Staphylococcus aureus Efem/EfeO family lipoprotein (SAUSA300_0344) [Q2FJS0]

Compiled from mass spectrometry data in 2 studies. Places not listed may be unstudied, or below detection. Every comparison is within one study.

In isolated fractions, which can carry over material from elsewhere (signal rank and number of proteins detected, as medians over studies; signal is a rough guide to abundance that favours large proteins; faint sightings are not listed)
cultured cells, culture medium  no. 350 of 1400 (1 study)

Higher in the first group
growth in milk vs growth on BHI, in Staphylococcus aureus JE2 (MRSA) cultures grown on agar: quantified only in Milk (n=5)
growth in milk vs growth on bovine serum, in Staphylococcus aureus JE2 (MRSA) cultures grown on agar: quantified only in Milk (n=5)

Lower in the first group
16 h vs 3 h of growth, in secreted proteins from Staphylococcus aureus USA300 LAC cultures grown in TSB: 2-fold (n=4)